**Haloferax volcanii adh1 – alcohol dehydrogenase [HVO_2428]**

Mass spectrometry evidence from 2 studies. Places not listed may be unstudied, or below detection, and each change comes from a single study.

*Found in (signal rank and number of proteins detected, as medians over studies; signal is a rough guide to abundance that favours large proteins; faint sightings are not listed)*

  cultured cells | no. 930 of 2200 (1 study)

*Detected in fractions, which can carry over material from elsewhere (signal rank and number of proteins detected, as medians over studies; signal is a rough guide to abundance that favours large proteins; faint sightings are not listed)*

  cultured cells, soluble fraction | no. 380 of 2200 (1 study)
  cultured cells, membranes | no. 660 of 2200 (1 study)